## Vitis vinifera VITISV_039858 60S ribosomal protein L3

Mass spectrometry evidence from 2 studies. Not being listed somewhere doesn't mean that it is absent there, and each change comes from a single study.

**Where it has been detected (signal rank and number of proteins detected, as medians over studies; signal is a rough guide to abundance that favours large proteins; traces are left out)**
- leaf petiole (Vitis vinifera with Grapevine red blotch virus): no. 150 of 4000 (1 study)
- leaf petiole: no. 230 of 3900 (1 study)
- young leaf (Vitis vinifera with Grapevine red blotch virus): no. 400 of 2400 (1 study)
- young leaf: no. 490 of 2400 (1 study)
- leaf (Vitis vinifera with Grapevine red blotch virus): no. 840 of 3000 (1 study)
- leaf: no. 830 of 2900 (1 study)
- berry skin: no. 700 of 1000 (1 study)